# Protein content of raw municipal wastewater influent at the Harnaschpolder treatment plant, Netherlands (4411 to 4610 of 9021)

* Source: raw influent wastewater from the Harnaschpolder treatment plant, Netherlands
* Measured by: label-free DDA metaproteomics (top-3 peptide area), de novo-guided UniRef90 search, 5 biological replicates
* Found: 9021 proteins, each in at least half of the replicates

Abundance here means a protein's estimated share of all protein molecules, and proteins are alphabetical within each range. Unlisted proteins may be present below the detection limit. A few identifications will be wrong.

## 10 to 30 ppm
* A0A0S9KRD6 Ribonuclease E
* A0A0S9MU37 Ribonuclease E
* A0A0V0HSH3 Patatin from Solanum chacoense
* A0A0X8GPK2 DNA-directed RNA polymerase subunit beta'
* A0A139NI78 Large ribosomal subunit protein bL31B
* A0A1C6BSD3 Endoglucanase SS
* A0A1I5V3K4 Electron transfer flavoprotein small subunit
* A0A1K1MV27 Fumarate hydratase class I
* A0A1U7EAJ1 Small ribosomal subunit protein uS2
* A0A2E0RXY4 Elongation factor Tu
* A0A2G2HBQ4 ATP synthase epsilon chain
* A0A2G6R6L8 Small ribosomal subunit protein uS3
* A0A2R7PXQ0 Co-chaperonin GroES
* A0A2R9B823 Voltage-dependent anion-selective channel protein 1 from Pan paniscus
* A0A421BG89 Chaperone protein DnaK
* A0A4Q3KR70 ABC transporter substrate-binding protein
* A0A5C2G830 IGH c558_heavy__IGHV3-43_IGHD3-10_IGHJ1 from Homo sapiens
* A0A5C8CCR1 Porin
* A0A7H4NCX9 Fimbrial protein
* A0A7L8V261 HU family DNA-binding protein
* A0A849EFE3 Acyl-CoA carboxylase subunit beta
* A0A8C2QXU9 Voltage-dependent anion-selective channel protein 1 from Capra hircus
* A0A916FKB9 Partial succinate dehydrogenase / fumarate reductase flavoprotein subunit
* A0A927Z2I8 Chaperonin GroEL
* A0A935GY80 Branched-chain amino acid ABC transporter substrate-binding protein
* A0A9D9WPB6 Class II fructose-1 6-bisphosphate aldolase
* A0A9E3KFA3 SusC/RagA family TonB-linked outer membrane protein
* ABIG07_007720 NADP-dependent malic enzyme from Bradyrhizobium ottawaense
* aceE Pyruvate dehydrogenase E1 component from Aeromonas salmonicida
* acpP Acyl carrier protein from Flavobacterium johnsoniae
* AF77_03740 Cytochrome oxidase subunit I from Aliarcobacter butzleri
* asd Aspartate-semialdehyde dehydrogenase from Acinetobacter bohemicus
* ASUIS_1927 Cytochrome c oxidase CcoNOPQ cbb3-type subunit I from Arcobacter suis
* atpA ATP synthase subunit alpha from Alkanindiges hydrocarboniclasticus
* atpC ATP synthase epsilon chain from Malaciobacter marinus
* atpD ATP synthase subunit beta from Arcobacter acticola
* AVENP_0265 DUF3373 domain-containing protein from Arcobacter venerupis
* BDI_2653 DUF6383 domain-containing protein from Parabacteroides distasonis
* C666_07110 Phasin family protein from Thauera linaloolentis
* C801_00203 Xylose isomerase-like TIM barrel domain-containing protein from Bacteroides uniformis
* CC1_16380 FAD/FMN-containing dehydrogenases from Coprococcus catus
* ccoN Cytochrome c oxidase cbb3-type subunit I from Aliarcobacter butzleri
* ccoN Cytochrome c oxidase CcoNOPQ cbb3-type subunit I from Arcobacter suis
* CJ670_01820 Carbonic anhydrase from Aliarcobacter cryaerophilus
* CL2_10550 Acyl-CoA dehydrogenase from Anaerostipes hadrus
* clpB Chaperone protein ClpB from Vandammella animalimorsus
* CP960_01955 Large ribosomal subunit protein uL3 from Malaciobacter halophilus
* CRM82_08550 ABC transporter substrate-binding protein from Comamonas terrigena
* CTRC Peptidase S1 domain-containing protein from Capra hircus
* Cycma_4984 Phosphoglucomutase/phosphomannomutase alpha/beta/alpha domain I from Cyclobacterium marinum
* D3872_14645 Superoxide dismutase from Massilia cavernae
* dnaK Chaperone protein DnaK from Qiania dongpingensis
* dnaK Chaperone protein DnaK from Parabacteroides distasonis
* DW001_12685 Flagellin from Agathobacter rectalis
* DW190_10720 NifU homolog involved in Fe-S cluster formation from Bacteroides caccae
* DW192_06965 TonB-dependent receptor from Segatella copri
* DW707_16405 ABC transporter substrate-binding protein from Roseburia inulinivorans
* EJD97_022718 Uncharacterized protein from Solanum chilense
* eno Enolase from Alloiococcus otitis
* ERS852425_02805 Methylmalonyl-CoA carboxyltransferase 5S subunit from Anaerostipes hadrus
* F7D20_04935 Glycoside hydrolase family 97 protein from Segatella copri
* F7D59_09075 Uncharacterized protein from Segatella copri
* F994_00678 DUF6160 domain-containing protein from Acinetobacter bohemicus
* fklB_1 Peptidyl-prolyl cis-trans isomerase from Parabacteroides distasonis
* flaB_1 Flagellin from Roseburia inulinivorans
* FPR_02000 ABC-type sugar transport system periplasmic component from Faecalibacterium prausnitzii
* FSC09_09445 Phosphonate ABC transporter substrate-binding protein from Acinetobacter indicus
* fusA Elongation factor G from Bergeyella zoohelcum
* G2HSI4 DUF3373 domain-containing protein
* gndA 6-phosphogluconate dehydrogenase decarboxylating from Trichococcus shcherbakoviae
* groEL Chaperonin GroEL from Bacteroides helcogenes
* groES Co-chaperonin GroES from Aeromonas enteropelogenes
* groS Co-chaperonin GroES from Aeromonas veronii
* grpE Protein GrpE from Acinetobacter johnsonii
* H0BSH5 Uncharacterized protein
* hag_1 Flagellin from Roseburia faecis
* HD842_000348 Superoxide dismutase from Massilia aurea
* HMPREF9140_01879 Succinate dehydrogenase or fumarate reductase flavoprotein subunit from Prevotella micans
* ilvC Ketol-acid reductoisomerase (NADP(+)) from Trichococcus patagoniensis
* J2X848 Ketol-acid reductoisomerase (NADP(+))
* JCM15093_2015 Lipoprotein from Bacteroides graminisolvens
* katA Catalase from Pseudomonas fluorescens
* kduI_1 4-deoxy-L-threo-5-hexosulose-uronate ketol-isomerase from Phocaeicola vulgatus
* L0L5G8 Prolamin from Avena sativa
* L0L6K1 Prolamin from Avena sativa
* ldh L-lactate dehydrogenase from Streptococcus suis
* LKD37_11055 ABC transporter substrate-binding protein from Brotocaccenecus cirricatena
* LOC111467114 11S globulin seed storage protein 2-like from Cucurbita maxima
* lpdG Dihydrolipoyl dehydrogenase from Psychrobacter arcticus
* maeB MaeB from Laribacter hongkongensis
* malQ_1 4-alpha-glucanotransferase from Agathobacter rectalis
* MG293_008385 Non-selective voltage-gated ion channel VDAC1 from Ovis ammon
* moLOX Lipoxygenase from Momordica charantia
* mrkA Fimbrial subunit type 3 from Klebsiella pneumoniae
* ompD Porin from Citrobacter freundii
* P02610 Myosin regulatory light chain 2A, cardiac muscle isoform from Gallus gallus
* pflB Formate acetyltransferase from Fusicatenibacter saccharivorans
* pflB Formate acetyltransferase from Leclercia adecarboxylata
* pgk Phosphoglycerate kinase from Faecalibacterium duncaniae
* pgmB Beta-phosphoglucomutase from Trichococcus flocculiformis
* porA Pyruvate:ferredoxin oxidoreductase from Lachnospira eligens
* Q09114 Avenin-E from Avena sativa
* R5EDU0 Large ribosomal subunit protein bL12
* R5PUV2 S-adenosylmethionine synthase
* R7IJE3 L-fucose isomerase C-terminal domain-containing protein
* rhaD Rhamnulose-1-phosphate aldolase from Phocaeicola sartorii
* rplA Large ribosomal subunit protein uL1 from Bacteroides thetaiotaomicron
* rplL Large ribosomal subunit protein bL12 from Aquella oligotrophica
* rplN Large ribosomal subunit protein uL14 from Aeromonas hydrophila
* rplO Large ribosomal subunit protein uL15 from Acinetobacter variabilis
* rplT Large ribosomal subunit protein bL20 from Enterobacter sp.
* rpmE Large ribosomal subunit protein bL31B from Streptococcus parasanguinis
* rpmE2 Large ribosomal subunit protein bL31B from Streptococcus suis
* rpsB Small ribosomal subunit protein uS2 from Carnobacterium maltaromaticum
* rpsB Small ribosomal subunit protein uS2 from Isobaculum melis
* rpsB Small ribosomal subunit protein uS2 from Cruoricaptor ignavus
* rpsD Small ribosomal subunit protein uS4 from Streptococcus sanguinis
* rpsD Small ribosomal subunit protein uS4 from Candidatus Streptococcus faecavium
* rpsE Small ribosomal subunit protein uS5 from Anaerosporobacter mobilis
* SAMN02745977_00653 Succinate dehydrogenase flavoprotein subunit from Brachymonas denitrificans
* SAMN02745977_01819 Amino acid/amide ABC transporter substrate-binding protein HAAT family from Brachymonas denitrificans
* SAMN02746091_01101 Cysteine synthase from Caloramator proteoclasticus
* SAMN04487772_102201 Enoyl-CoA hydratase from [Clostridium] polysaccharolyticum
* SAMN05192589_102274 TRAP-type mannitol/chloroaromatic compound transport system substrate-binding protein from Paracidovorax valerianellae
* SAMN05444584_1194 NADH-quinone oxidoreductase subunit F from Acinetobacter apis
* SAMN05660349_01346 Glyceraldehyde-3-phosphate dehydrogenase from Parabacteroides chartae
* sdhA Fumarate reductase flavoprotein subunit from Parabacteroides distasonis
* secY Protein translocase subunit SecY from Cloacibacterium normanense
* SERPING1 Plasma protease C1 inhibitor from Homo sapiens
* SERPING1 Serpin family G member 1 from Pan paniscus
* serS serine--tRNA ligase from Blautia obeum
* slyD Peptidyl-prolyl cis-trans isomerase from Malaciobacter pacificus
* SSGZ1_1954 Ribosomal protein S4 from Streptococcus suis
* tig Trigger factor from Comamonas aquatica
* tkt Transketolase from Aliarcobacter cryaerophilus
* trxA Thioredoxin from Flavobacterium franklandianum
* trxA_3 Thioredoxin from Flavobacterium succinicans
* tsf Elongation factor Ts from Agathobacter rectalis
* tsf Elongation factor Ts from Brachymonas denitrificans
* UniRef100_UPI0004935C0D co-chaperone GroES
* UniRef100_UPI0005A9B211 co-chaperone GroES
* UniRef100_UPI0005B1E45D co-chaperone GroES
* UniRef100_UPI000683636D co-chaperone GroES
* UniRef100_UPI000D1360E2 2 3 4 5-tetrahydropyridine-2 6-dicarboxylate N-succinyltransferase
* UniRef100_UPI00131FE6B9 co-chaperone GroES
* UniRef100_UPI0013C6D441 ribose ABC transporter substrate-binding protein RbsB
* UniRef100_UPI0013CC7D8C ribose ABC transporter substrate-binding protein RbsB
* UniRef100_UPI00191FC6D4 molecular chaperone DnaK
* UniRef100_UPI001C86489E co-chaperone GroES
* UniRef100_UPI001CC539DA co-chaperone GroES
* UniRef100_UPI00202FF244 PL29 family lyase N-terminal domain-containing protein
* UniRef100_UPI0020916638 co-chaperone GroES
* UniRef100_UPI0021B6497A major outer membrane protein
* UniRef100_UPI0023F118EC co-chaperone GroES
* UniRef100_UPI00248B9DA5 cell surface protein
* UniRef100_UPI00259D8750 ribose ABC transporter substrate-binding protein RbsB
* UniRef100_UPI002796B41A carbohydrate porin
* UniRef100_UPI0029D996B9 co-chaperone GroES
* UniRef100_UPI002B476E53 1 4-alpha-glucan branching protein GlgB
* UniRef90_UPI000480114E porin
* UniRef90_UPI000BC3DBCD EamA family transporter
* UniRef90_UPI000EF4A61D ATP synthase F1 subunit epsilon
* UniRef90_UPI000F092782 30S ribosomal protein S2
* UniRef90_UPI001408E7C2 elongation factor G
* UniRef90_UPI0015D0FDE3 porin
* UniRef90_UPI00164C1E9B hypothetical protein
* UniRef90_UPI001898EB2E Ig-like domain-containing protein
* UniRef90_UPI0018D973D5 DUF1302 domain-containing protein
* UniRef90_UPI00196BAD7E outer membrane protein assembly factor BamA
* UniRef90_UPI001AC7A3C2 hypothetical protein
* UniRef90_UPI001E5F18AD cold-shock protein
* UniRef90_UPI001F3973CB TAXI family TRAP transporter solute-binding subunit
* UniRef90_UPI001FD50E0D flagellin
* UniRef90_UPI00202FEB60 porin OmpF
* UniRef90_UPI0020D15E4F patatin-08-like
* UniRef90_UPI0021B2695B flagellar hook-basal body complex protein
* UniRef90_UPI0021B6497A major outer membrane protein
* UniRef90_UPI00233010F2 flagellin
* UniRef90_UPI00242B5FB0 50S ribosomal protein L3
* UniRef90_UPI002445AA1E voltage-dependent anion-selective channel protein 1-like
* UniRef90_UPI00257D0E78 flagellin
* UniRef90_UPI0025862115 cell surface protein
* UniRef90_UPI002590B6EB hypothetical protein
* UniRef90_UPI0025AB0686 malate dehydrogenase
* UniRef90_UPI002605F215 DsrE family protein
* UniRef90_UPI0026068AB6 DsrE family protein
* UniRef90_UPI00260A6E74 phosphate ABC transporter substrate-binding protein PstS
* UniRef90_UPI00261618B8 flagellin
* UniRef90_UPI00261A7985 50S ribosomal protein L21
* UniRef90_UPI00263C8ABF PrpF domain-containing protein
* UniRef90_UPI00263CC4C2 PrpF domain-containing protein
* UniRef90_UPI0026EA7CDA porin
* UniRef90_UPI002A7F9E55 sn-glycerol-3-phosphate ABC transporter ATP-binding protein UgpC
* UniRef90_UPI002ACDF725 TonB-dependent receptor
* UniRef90_UPI002ACE9D35 porin family protein
* UniRef90_UPI002C1C95B5 porin
* UniRef90_UPI002FC6F405 SEC10/PgrA surface exclusion domain-containing protein
* uxaB Altronate oxidoreductase from Bacteroides thetaiotaomicron
* VDAC1 Voltage-dependent anion-selective channel protein 1 from Ovis aries
* VDAC1 Non-selective voltage-gated ion channel VDAC1 from Homo sapiens